Title: PF3D7_1018600, tRNA(Phe) 7-[(3-amino-3-carboxypropyl)-4-demethylwyosine(37)-N(4)]-methyltransferase in Plasmodium falciparum

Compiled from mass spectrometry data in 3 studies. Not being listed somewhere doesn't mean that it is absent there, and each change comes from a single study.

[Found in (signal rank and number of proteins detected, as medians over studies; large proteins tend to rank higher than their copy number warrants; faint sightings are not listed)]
cultured cells; rank 2300 of 3800 (2 studies, 1800 to 2700)
gametocytes; rank 2400 of 4300 (1 study)
asexual blood stage (Plasmodium falciparum with Homo sapiens); rank 3100 of 5900 (1 study)